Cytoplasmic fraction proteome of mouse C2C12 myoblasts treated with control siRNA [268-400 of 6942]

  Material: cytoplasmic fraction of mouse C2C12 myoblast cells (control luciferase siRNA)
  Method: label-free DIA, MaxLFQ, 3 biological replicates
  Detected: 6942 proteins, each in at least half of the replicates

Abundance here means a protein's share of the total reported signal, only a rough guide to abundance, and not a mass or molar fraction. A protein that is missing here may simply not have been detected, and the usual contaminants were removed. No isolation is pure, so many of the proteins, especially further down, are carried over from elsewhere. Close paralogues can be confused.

{"Rank": 268, "Gene": "Ube2v2", "Protein id": "Q9D2M8", "Protein name": "Ubiquitin-conjugating enzyme E2 variant 2", "Amount (%)": 0.083, "Annotated in": ""}
{"Rank": 269, "Gene": "Ppp2r1a", "Protein id": "Q76MZ3", "Protein name": "Serine/threonine-protein phosphatase 2A 65 kDa regulatory subunit A alpha isoform", "Amount (%)": 0.083, "Annotated in": "cytoplasm and nucleus"}
{"Rank": 270, "Gene": "Lamp2", "Protein id": "P17047", "Protein name": "Lysosome-associated membrane glycoprotein 2", "Amount (%)": 0.082, "Annotated in": "lysosome and endosome membrane"}
{"Rank": 271, "Gene": "Capn2", "Protein id": "O08529", "Protein name": "Calpain-2 catalytic subunit", "Amount (%)": 0.082, "Annotated in": "cytoplasm and cell membrane"}
{"Rank": 272, "Gene": "Dhfr", "Protein id": "P00375", "Protein name": "Dihydrofolate reductase", "Amount (%)": 0.082, "Annotated in": "mitochondrion and cytoplasm"}
{"Rank": 273, "Gene": "Rpl24", "Protein id": "Q8BP67", "Protein name": "Large ribosomal subunit protein eL24", "Amount (%)": 0.081, "Annotated in": "cytoplasm"}
{"Rank": 274, "Gene": "Tpt1", "Protein id": "P63028", "Protein name": "Translationally-controlled tumor protein", "Amount (%)": 0.08, "Annotated in": "cytoplasm"}
{"Rank": 275, "Gene": "S100a10", "Protein id": "P08207", "Protein name": "Protein S100-A10", "Amount (%)": 0.08, "Annotated in": ""}
{"Rank": 276, "Gene": "Rab2a", "Protein id": "P53994", "Protein name": "Ras-related protein Rab-2A", "Amount (%)": 0.079, "Annotated in": "endoplasmic reticulum and melanosome"}
{"Rank": 277, "Gene": "Phb1", "Protein id": "P67778", "Protein name": "Prohibitin 1", "Amount (%)": 0.079, "Annotated in": "mitochondrion and nucleus"}
{"Rank": 278, "Gene": "Cap1", "Protein id": "P40124", "Protein name": "Adenylyl cyclase-associated protein 1", "Amount (%)": 0.079, "Annotated in": "cell membrane"}
{"Rank": 279, "Gene": "Ybx1", "Protein id": "P62960", "Protein name": "Y-box-binding protein 1", "Amount (%)": 0.079, "Annotated in": "cytoplasm and nucleus"}
{"Rank": 280, "Gene": "Gsto1", "Protein id": "O09131", "Protein name": "Glutathione S-transferase omega-1", "Amount (%)": 0.078, "Annotated in": "cytoplasm and cytosol"}
{"Rank": 281, "Gene": "Akr1b1", "Protein id": "P45376", "Protein name": "Aldo-keto reductase family 1 member B1", "Amount (%)": 0.078, "Annotated in": "cytoplasm"}
{"Rank": 282, "Gene": "Psma6", "Protein id": "Q9QUM9", "Protein name": "Proteasome subunit alpha type-6", "Amount (%)": 0.078, "Annotated in": "cytoplasm and nucleus"}
{"Rank": 283, "Gene": "G3bp1", "Protein id": "P97855", "Protein name": "Ras GTPase-activating protein-binding protein 1", "Amount (%)": 0.077, "Annotated in": "cytoplasm and cytosol"}
{"Rank": 284, "Gene": "Copa", "Protein id": "Q8CIE6", "Protein name": "Coatomer subunit alpha", "Amount (%)": 0.077, "Annotated in": "cytoplasm and Golgi"}
{"Rank": 285, "Gene": "Sar1a", "Protein id": "P36536", "Protein name": "Small COPII coat GTPase SAR1A", "Amount (%)": 0.077, "Annotated in": "endoplasmic reticulum and Golgi"}
{"Rank": 286, "Gene": "Cad", "Protein id": "B2RQC6", "Protein name": "Multifunctional protein CAD", "Amount (%)": 0.077, "Annotated in": "cytoplasm and nucleus"}
{"Rank": 287, "Gene": "Niban2", "Protein id": "Q8R1F1", "Protein name": "Protein Niban 2", "Amount (%)": 0.077, "Annotated in": "cytoplasm and cytosol"}
{"Rank": 288, "Gene": "Idh3a", "Protein id": "Q9D6R2", "Protein name": "Isocitrate dehydrogenase [NAD] subunit alpha, mitochondrial", "Amount (%)": 0.076, "Annotated in": "mitochondrion"}
{"Rank": 289, "Gene": "Bzw1", "Protein id": "Q9CQC6", "Protein name": "eIF5-mimic protein 2", "Amount (%)": 0.076, "Annotated in": ""}
{"Rank": 290, "Gene": "Pebp1", "Protein id": "P70296", "Protein name": "Phosphatidylethanolamine-binding protein 1", "Amount (%)": 0.076, "Annotated in": "cytoplasm"}
{"Rank": 291, "Gene": "Fabp5", "Protein id": "Q05816", "Protein name": "Fatty acid-binding protein 5", "Amount (%)": 0.076, "Annotated in": "cytoplasm and nucleus"}
{"Rank": 292, "Gene": "Vps29", "Protein id": "Q9QZ88", "Protein name": "Vacuolar protein sorting-associated protein 29", "Amount (%)": 0.076, "Annotated in": "cytoplasm and membrane"}
{"Rank": 293, "Gene": "Syncrip", "Protein id": "Q7TMK9", "Protein name": "Heterogeneous nuclear ribonucleoprotein Q", "Amount (%)": 0.075, "Annotated in": "nucleus and nucleoplasm"}
{"Rank": 294, "Gene": "Canx", "Protein id": "P35564", "Protein name": "Calnexin", "Amount (%)": 0.074, "Annotated in": "endoplasmic reticulum and mitochondrion"}
{"Rank": 295, "Gene": "Vim", "Protein id": "P20152", "Protein name": "Vimentin", "Amount (%)": 0.074, "Annotated in": "cytoplasm and cytoskeleton"}
{"Rank": 296, "Gene": "Set", "Protein id": "Q9EQU5", "Protein name": "Protein SET", "Amount (%)": 0.074, "Annotated in": "cytoplasm and cytosol"}
{"Rank": 297, "Gene": "Myl9", "Protein id": "Q9CQ19", "Protein name": "Myosin regulatory light polypeptide 9", "Amount (%)": 0.074, "Annotated in": "cytoplasm and cytoskeleton"}
{"Rank": 298, "Gene": "Anxa4", "Protein id": "P97429", "Protein name": "Annexin A4", "Amount (%)": 0.073, "Annotated in": "zymogen granule membrane"}
{"Rank": 299, "Gene": "Adss2", "Protein id": "P46664", "Protein name": "Adenylosuccinate synthetase isozyme 2", "Amount (%)": 0.073, "Annotated in": "cytoplasm and mitochondrion"}
{"Rank": 300, "Gene": "Myof", "Protein id": "Q69ZN7", "Protein name": "Myoferlin", "Amount (%)": 0.073, "Annotated in": "cell membrane and nucleus"}
{"Rank": 301, "Gene": "Rpl32", "Protein id": "P62911", "Protein name": "Large ribosomal subunit protein eL32", "Amount (%)": 0.073, "Annotated in": "cytoplasm"}
{"Rank": 302, "Gene": "Phb2", "Protein id": "O35129", "Protein name": "Prohibitin-2", "Amount (%)": 0.073, "Annotated in": "mitochondrion and cytoplasm"}
{"Rank": 303, "Gene": "H1-4", "Protein id": "P43274", "Protein name": "Histone H1.4", "Amount (%)": 0.072, "Annotated in": "nucleus and chromosome"}
{"Rank": 304, "Gene": "Tpm3", "Protein id": "P21107", "Protein name": "Tropomyosin alpha-3 chain", "Amount (%)": 0.072, "Annotated in": "cytoplasm and cytoskeleton"}
{"Rank": 305, "Gene": "Asns", "Protein id": "Q61024", "Protein name": "Asparagine synthetase [glutamine-hydrolyzing]", "Amount (%)": 0.072, "Annotated in": ""}
{"Rank": 306, "Gene": "Stmn1", "Protein id": "P54227", "Protein name": "Stathmin", "Amount (%)": 0.072, "Annotated in": "cytoplasm and cytoskeleton"}
{"Rank": 307, "Gene": "Shmt2", "Protein id": "Q9CZN7", "Protein name": "Serine hydroxymethyltransferase, mitochondrial", "Amount (%)": 0.072, "Annotated in": "mitochondrion and cytoplasm"}
{"Rank": 308, "Gene": "Iars1", "Protein id": "Q8BU30", "Protein name": "Isoleucine--tRNA ligase, cytoplasmic", "Amount (%)": 0.072, "Annotated in": "cytoplasm and cytosol"}
{"Rank": 309, "Gene": "Mapk1", "Protein id": "P63085", "Protein name": "Mitogen-activated protein kinase 1", "Amount (%)": 0.072, "Annotated in": "cytoplasm and cytoskeleton"}
{"Rank": 310, "Gene": "Pdlim1", "Protein id": "O70400", "Protein name": "PDZ and LIM domain protein 1", "Amount (%)": 0.071, "Annotated in": "cytoplasm and cytoskeleton"}
{"Rank": 311, "Gene": "Hsd17b12", "Protein id": "O70503", "Protein name": "Very-long-chain 3-oxoacyl-CoA reductase", "Amount (%)": 0.071, "Annotated in": "endoplasmic reticulum"}
{"Rank": 312, "Gene": "Lmna", "Protein id": "P48678", "Protein name": "Prelamin-A/C", "Amount (%)": 0.071, "Annotated in": "nucleus and nucleoplasm"}
{"Rank": 313, "Gene": "Rcc2", "Protein id": "Q8BK67", "Protein name": "Protein RCC2", "Amount (%)": 0.071, "Annotated in": "nucleus and nucleolus"}
{"Rank": 314, "Gene": "Rpl36a", "Protein id": "P83882", "Protein name": "Large ribosomal subunit protein eL42", "Amount (%)": 0.071, "Annotated in": "cytoplasm"}
{"Rank": 315, "Gene": "Tufm", "Protein id": "Q8BFR5", "Protein name": "Elongation factor Tu, mitochondrial", "Amount (%)": 0.071, "Annotated in": "mitochondrion"}
{"Rank": 316, "Gene": "Rbbp7", "Protein id": "Q60973", "Protein name": "Histone-binding protein RBBP7", "Amount (%)": 0.07, "Annotated in": "nucleus"}
{"Rank": 317, "Gene": "Mtap", "Protein id": "Q9CQ65", "Protein name": "S-methyl-5'-thioadenosine phosphorylase", "Amount (%)": 0.07, "Annotated in": "cytoplasm and nucleus"}
{"Rank": 318, "Gene": "Atp1a1", "Protein id": "Q8VDN2", "Protein name": "Sodium/potassium-transporting ATPase subunit alpha-1", "Amount (%)": 0.07, "Annotated in": "cell membrane and basolateral cell membrane"}
{"Rank": 319, "Gene": "Eif2s3x", "Protein id": "Q9Z0N1", "Protein name": "Eukaryotic translation initiation factor 2 subunit 3, X-linked", "Amount (%)": 0.07, "Annotated in": "cytoplasm and cytosol"}
{"Rank": 320, "Gene": "Atp1b3", "Protein id": "P97370", "Protein name": "Sodium/potassium-transporting ATPase subunit beta-3", "Amount (%)": 0.07, "Annotated in": "apical cell membrane and basolateral cell membrane"}
{"Rank": 321, "Gene": "Gnai2", "Protein id": "P08752", "Protein name": "Guanine nucleotide-binding protein G(i) subunit alpha-2", "Amount (%)": 0.07, "Annotated in": "cytoplasm and cytoskeleton"}
{"Rank": 322, "Gene": "Paics", "Protein id": "Q9DCL9", "Protein name": "Bifunctional phosphoribosylaminoimidazole carboxylase/phosphoribosylaminoimidazole succinocarboxamide synthetase", "Amount (%)": 0.069, "Annotated in": ""}
{"Rank": 323, "Gene": "Hnrnpa1", "Protein id": "P49312", "Protein name": "Heterogeneous nuclear ribonucleoprotein A1", "Amount (%)": 0.069, "Annotated in": "nucleus and cytoplasm"}
{"Rank": 324, "Gene": "Septin11", "Protein id": "Q8C1B7", "Protein name": "Septin-11", "Amount (%)": 0.069, "Annotated in": "cytoplasm and cytoskeleton"}
{"Rank": 325, "Gene": "Dstn", "Protein id": "Q9R0P5", "Protein name": "Destrin", "Amount (%)": 0.069, "Annotated in": ""}
{"Rank": 326, "Gene": "Fh", "Protein id": "P97807", "Protein name": "Fumarate hydratase, mitochondrial", "Amount (%)": 0.069, "Annotated in": "mitochondrion and cytoplasm"}
{"Rank": 327, "Gene": "Iqgap1", "Protein id": "Q9JKF1", "Protein name": "Ras GTPase-activating-like protein IQGAP1", "Amount (%)": 0.068, "Annotated in": "cell membrane and nucleus"}
{"Rank": 328, "Gene": "Ube2l3", "Protein id": "P68037", "Protein name": "Ubiquitin-conjugating enzyme E2 L3", "Amount (%)": 0.068, "Annotated in": "nucleus and cytoplasm"}
{"Rank": 329, "Gene": "Mug1", "Protein id": "P28665", "Protein name": "Murinoglobulin-1", "Amount (%)": 0.067, "Annotated in": "secreted"}
{"Rank": 330, "Gene": "Atic", "Protein id": "Q9CWJ9", "Protein name": "Bifunctional purine biosynthesis protein ATIC", "Amount (%)": 0.067, "Annotated in": "cytoplasm and cytosol"}
{"Rank": 331, "Gene": "Tmc5", "Protein id": "Q32NZ6", "Protein name": "Transmembrane channel-like protein 5", "Amount (%)": 0.067, "Annotated in": "membrane"}
{"Rank": 332, "Gene": "Anp32b", "Protein id": "Q9EST5", "Protein name": "Acidic leucine-rich nuclear phosphoprotein 32 family member B", "Amount (%)": 0.066, "Annotated in": "nucleus"}
{"Rank": 333, "Gene": "Ddx1", "Protein id": "Q91VR5", "Protein name": "ATP-dependent RNA helicase DDX1", "Amount (%)": 0.065, "Annotated in": "nucleus and cytoplasm"}
{"Rank": 334, "Gene": "Kpnb1", "Protein id": "P70168", "Protein name": "Importin subunit beta-1", "Amount (%)": 0.065, "Annotated in": "cytoplasm and nucleus"}
{"Rank": 335, "Gene": "Nasp", "Protein id": "Q99MD9", "Protein name": "Nuclear autoantigenic sperm protein", "Amount (%)": 0.065, "Annotated in": "cytoplasm and nucleus"}
{"Rank": 336, "Gene": "Ddx3x", "Protein id": "Q62167", "Protein name": "ATP-dependent RNA helicase DDX3X", "Amount (%)": 0.064, "Annotated in": "cell membrane and nucleus"}
{"Rank": 337, "Gene": "Ddx6", "Protein id": "P54823", "Protein name": "Probable ATP-dependent RNA helicase DDX6", "Amount (%)": 0.064, "Annotated in": "cytoplasm and p-body"}
{"Rank": 338, "Gene": "Hint1", "Protein id": "P70349", "Protein name": "Adenosine 5'-monophosphoramidase HINT1", "Amount (%)": 0.064, "Annotated in": "cytoplasm and nucleus"}
{"Rank": 339, "Gene": "Serbp1", "Protein id": "Q9CY58", "Protein name": "SERPINE1 mRNA-binding protein 1", "Amount (%)": 0.063, "Annotated in": "cytoplasm and nucleus"}
{"Rank": 340, "Gene": "Taldo1", "Protein id": "Q93092", "Protein name": "Transaldolase", "Amount (%)": 0.063, "Annotated in": "nucleus and cytoplasm"}
{"Rank": 341, "Gene": "Eif3l", "Protein id": "Q8QZY1", "Protein name": "Eukaryotic translation initiation factor 3 subunit L", "Amount (%)": 0.063, "Annotated in": "cytoplasm"}
{"Rank": 342, "Gene": "Ddb1", "Protein id": "Q3U1J4", "Protein name": "DNA damage-binding protein 1", "Amount (%)": 0.063, "Annotated in": "cytoplasm and nucleus"}
{"Rank": 343, "Gene": "Gars1", "Protein id": "Q9CZD3", "Protein name": "Glycine--tRNA ligase", "Amount (%)": 0.063, "Annotated in": "cytoplasm and mitochondrion"}
{"Rank": 344, "Gene": "Ywhaq", "Protein id": "P68254", "Protein name": "14-3-3 protein theta", "Amount (%)": 0.063, "Annotated in": "cytoplasm"}
{"Rank": 345, "Gene": "Psmb6", "Protein id": "Q60692", "Protein name": "Proteasome subunit beta type-6", "Amount (%)": 0.063, "Annotated in": "cytoplasm and nucleus"}
{"Rank": 346, "Gene": "Eprs1", "Protein id": "Q8CGC7", "Protein name": "Bifunctional glutamate/proline--tRNA ligase", "Amount (%)": 0.063, "Annotated in": "cytoplasm and cytosol"}
{"Rank": 347, "Gene": "Psmc3", "Protein id": "O88685", "Protein name": "26S proteasome regulatory subunit 6A", "Amount (%)": 0.062, "Annotated in": "cytoplasm and nucleus"}
{"Rank": 348, "Gene": "Mcm5", "Protein id": "P49718", "Protein name": "DNA replication licensing factor MCM5", "Amount (%)": 0.062, "Annotated in": "nucleus and chromosome"}
{"Rank": 349, "Gene": "Psmc1", "Protein id": "P62192", "Protein name": "26S proteasome regulatory subunit 4", "Amount (%)": 0.062, "Annotated in": "cytoplasm and nucleus"}
{"Rank": 350, "Gene": "Sars1", "Protein id": "P26638", "Protein name": "Serine--tRNA ligase, cytoplasmic", "Amount (%)": 0.062, "Annotated in": "cytoplasm and nucleus"}
{"Rank": 351, "Gene": "Glud1", "Protein id": "P26443", "Protein name": "Glutamate dehydrogenase 1, mitochondrial", "Amount (%)": 0.062, "Annotated in": "mitochondrion and endoplasmic reticulum"}
{"Rank": 352, "Gene": "Clic4", "Protein id": "Q9QYB1", "Protein name": "Chloride intracellular channel protein 4", "Amount (%)": 0.062, "Annotated in": "cytoplasm and cytoskeleton"}
{"Rank": 353, "Gene": "Rpn1", "Protein id": "Q91YQ5", "Protein name": "Dolichyl-diphosphooligosaccharide--protein glycosyltransferase subunit 1", "Amount (%)": 0.062, "Annotated in": "endoplasmic reticulum"}
{"Rank": 354, "Gene": "Eloc", "Protein id": "P83940", "Protein name": "Elongin-C", "Amount (%)": 0.062, "Annotated in": "nucleus"}
{"Rank": 355, "Gene": "Nudc", "Protein id": "O35685", "Protein name": "Nuclear migration protein nudC", "Amount (%)": 0.062, "Annotated in": "cytoplasm and cytoskeleton"}
{"Rank": 356, "Gene": "Mif", "Protein id": "P34884", "Protein name": "Macrophage migration inhibitory factor", "Amount (%)": 0.061, "Annotated in": "secreted and cytoplasm"}
{"Rank": 357, "Gene": "Ssb", "Protein id": "P32067", "Protein name": "Lupus La protein homolog", "Amount (%)": 0.061, "Annotated in": "nucleus"}
{"Rank": 358, "Gene": "Npc2", "Protein id": "Q9Z0J0", "Protein name": "NPC intracellular cholesterol transporter 2", "Amount (%)": 0.061, "Annotated in": "secreted and endoplasmic reticulum"}
{"Rank": 359, "Gene": "Rpl34", "Protein id": "Q9D1R9", "Protein name": "Large ribosomal subunit protein eL34", "Amount (%)": 0.06, "Annotated in": "cytoplasm and cytosol"}
{"Rank": 360, "Gene": "Arcn1", "Protein id": "Q5XJY5", "Protein name": "Coatomer subunit delta", "Amount (%)": 0.06, "Annotated in": "cytoplasm and Golgi"}
{"Rank": 361, "Gene": "Nars1", "Protein id": "Q8BP47", "Protein name": "Asparagine--tRNA ligase, cytoplasmic", "Amount (%)": 0.06, "Annotated in": "cytoplasm"}
{"Rank": 362, "Gene": "Mthfd1l", "Protein id": "Q3V3R1", "Protein name": "Monofunctional C1-tetrahydrofolate synthase, mitochondrial", "Amount (%)": 0.06, "Annotated in": "mitochondrion"}
{"Rank": 363, "Gene": "Tmed9", "Protein id": "Q99KF1", "Protein name": "Transmembrane emp24 domain-containing protein 9", "Amount (%)": 0.06, "Annotated in": "endoplasmic reticulum and Golgi"}
{"Rank": 364, "Gene": "Txnrd1", "Protein id": "Q9JMH6", "Protein name": "Thioredoxin reductase 1, cytoplasmic", "Amount (%)": 0.06, "Annotated in": "cytoplasm"}
{"Rank": 365, "Gene": "Atp5f1c", "Protein id": "Q91VR2", "Protein name": "ATP synthase F(1) complex subunit gamma, mitochondrial", "Amount (%)": 0.059, "Annotated in": "mitochondrion"}
{"Rank": 366, "Gene": "Psmd6", "Protein id": "Q99JI4", "Protein name": "26S proteasome non-ATPase regulatory subunit 6", "Amount (%)": 0.059, "Annotated in": ""}
{"Rank": 367, "Gene": "Zyx", "Protein id": "Q62523", "Protein name": "Zyxin", "Amount (%)": 0.059, "Annotated in": "cytoplasm and cytoskeleton"}
{"Rank": 368, "Gene": "Capza2", "Protein id": "P47754", "Protein name": "F-actin-capping protein subunit alpha-2", "Amount (%)": 0.059, "Annotated in": ""}
{"Rank": 369, "Gene": "Cmpk1", "Protein id": "Q9DBP5", "Protein name": "UMP-CMP kinase", "Amount (%)": 0.059, "Annotated in": "nucleus and cytoplasm"}
{"Rank": 370, "Gene": "Txndc17", "Protein id": "Q9CQM5", "Protein name": "Thioredoxin domain-containing protein 17", "Amount (%)": 0.059, "Annotated in": "cytoplasm"}
{"Rank": 371, "Gene": "Casp3", "Protein id": "P70677", "Protein name": "Caspase-3", "Amount (%)": 0.058, "Annotated in": "cytoplasm"}
{"Rank": 372, "Gene": "Hnrnpa2b1", "Protein id": "O88569", "Protein name": "Heterogeneous nuclear ribonucleoproteins A2/B1", "Amount (%)": 0.058, "Annotated in": "nucleus and nucleoplasm"}
{"Rank": 373, "Gene": "Vps35", "Protein id": "Q9EQH3", "Protein name": "Vacuolar protein sorting-associated protein 35", "Amount (%)": 0.058, "Annotated in": "cytoplasm and membrane"}
{"Rank": 374, "Gene": "Pafah1b2", "Protein id": "Q61206", "Protein name": "Platelet-activating factor acetylhydrolase IB subunit alpha2", "Amount (%)": 0.058, "Annotated in": "cytoplasm"}
{"Rank": 375, "Gene": "Dlat", "Protein id": "Q8BMF4", "Protein name": "Dihydrolipoyllysine-residue acetyltransferase component of pyruvate dehydrogenase complex, mitochondrial", "Amount (%)": 0.058, "Annotated in": "mitochondrion"}
{"Rank": 376, "Gene": "Dars1", "Protein id": "Q922B2", "Protein name": "Aspartate--tRNA ligase, cytoplasmic", "Amount (%)": 0.058, "Annotated in": "cytoplasm"}
{"Rank": 377, "Gene": "Idh2", "Protein id": "P54071", "Protein name": "Isocitrate dehydrogenase [NADP], mitochondrial", "Amount (%)": 0.058, "Annotated in": "mitochondrion"}
{"Rank": 378, "Gene": "Itgb1", "Protein id": "P09055", "Protein name": "Integrin beta-1", "Amount (%)": 0.057, "Annotated in": "cell membrane and cell projection"}
{"Rank": 379, "Gene": "Dlst", "Protein id": "Q9D2G2", "Protein name": "Dihydrolipoyllysine-residue succinyltransferase component of 2-oxoglutarate dehydrogenase complex, mitochondrial", "Amount (%)": 0.057, "Annotated in": "mitochondrion and nucleus"}
{"Rank": 380, "Gene": "Gmps", "Protein id": "Q3THK7", "Protein name": "GMP synthase [glutamine-hydrolyzing]", "Amount (%)": 0.057, "Annotated in": "cytoplasm and cytosol"}
{"Rank": 381, "Gene": "Lars1", "Protein id": "Q8BMJ2", "Protein name": "Leucine--tRNA ligase, cytoplasmic", "Amount (%)": 0.057, "Annotated in": "cytoplasm"}
{"Rank": 382, "Gene": "Tpm1", "Protein id": "P58771", "Protein name": "Tropomyosin alpha-1 chain", "Amount (%)": 0.057, "Annotated in": "cytoplasm and cytoskeleton"}
{"Rank": 383, "Gene": "Hk1", "Protein id": "P17710", "Protein name": "Hexokinase-1", "Amount (%)": 0.057, "Annotated in": "mitochondrion and cytoplasm"}
{"Rank": 384, "Gene": "Psma7", "Protein id": "Q9Z2U0", "Protein name": "Proteasome subunit alpha type-7", "Amount (%)": 0.057, "Annotated in": "cytoplasm and nucleus"}
{"Rank": 385, "Gene": "Eif3a", "Protein id": "P23116", "Protein name": "Eukaryotic translation initiation factor 3 subunit A", "Amount (%)": 0.056, "Annotated in": "cytoplasm and cytoskeleton"}
{"Rank": 386, "Gene": "Oxct1", "Protein id": "Q9D0K2", "Protein name": "Succinyl-CoA:3-ketoacid coenzyme A transferase 1, mitochondrial", "Amount (%)": 0.056, "Annotated in": "mitochondrion"}
{"Rank": 387, "Gene": "Psmd11", "Protein id": "Q8BG32", "Protein name": "26S proteasome non-ATPase regulatory subunit 11", "Amount (%)": 0.056, "Annotated in": ""}
{"Rank": 388, "Gene": "Ppa1", "Protein id": "Q9D819", "Protein name": "Inorganic pyrophosphatase", "Amount (%)": 0.056, "Annotated in": "cytoplasm"}
{"Rank": 389, "Gene": "H4c1", "Protein id": "P62806", "Protein name": "Histone H4", "Amount (%)": 0.056, "Annotated in": "nucleus and chromosome"}
{"Rank": 390, "Gene": "Ssr1", "Protein id": "Q9CY50", "Protein name": "Translocon-associated protein subunit alpha", "Amount (%)": 0.056, "Annotated in": "endoplasmic reticulum"}
{"Rank": 391, "Gene": "Sparc", "Protein id": "P07214", "Protein name": "SPARC", "Amount (%)": 0.056, "Annotated in": "secreted and extracellular space"}
{"Rank": 392, "Gene": "Gnb2", "Protein id": "P62880", "Protein name": "Guanine nucleotide-binding protein G(I)/G(S)/G(T) subunit beta-2", "Amount (%)": 0.056, "Annotated in": "cytoplasm and perinuclear region"}
{"Rank": 393, "Gene": "Actr2", "Protein id": "P61161", "Protein name": "Actin-related protein 2", "Amount (%)": 0.055, "Annotated in": "cytoplasm and cytoskeleton"}
{"Rank": 394, "Gene": "Naca", "Protein id": "P70670", "Protein name": "Nascent polypeptide-associated complex subunit alpha, muscle-specific form", "Amount (%)": 0.055, "Annotated in": "cytoplasm and nucleus"}
{"Rank": 395, "Gene": "Psmb4", "Protein id": "P99026", "Protein name": "Proteasome subunit beta type-4", "Amount (%)": 0.055, "Annotated in": "cytoplasm and nucleus"}
{"Rank": 396, "Gene": "Rpl29", "Protein id": "P47915", "Protein name": "Large ribosomal subunit protein eL29", "Amount (%)": 0.055, "Annotated in": "cytoplasm"}
{"Rank": 397, "Gene": "Hnrnpm", "Protein id": "Q9D0E1", "Protein name": "Heterogeneous nuclear ribonucleoprotein M", "Amount (%)": 0.055, "Annotated in": "nucleus"}
{"Rank": 398, "Gene": "Fkbp4", "Protein id": "P30416", "Protein name": "Peptidyl-prolyl cis-trans isomerase FKBP4", "Amount (%)": 0.054, "Annotated in": "cytoplasm and cytosol"}
{"Rank": 399, "Gene": "Cse1l", "Protein id": "Q9ERK4", "Protein name": "Exportin-2", "Amount (%)": 0.054, "Annotated in": "cytoplasm and nucleus"}
{"Rank": 400, "Gene": "Ftl1", "Protein id": "P29391", "Protein name": "Ferritin light chain 1", "Amount (%)": 0.054, "Annotated in": "cytoplasm and cytoplasmic vesicle"}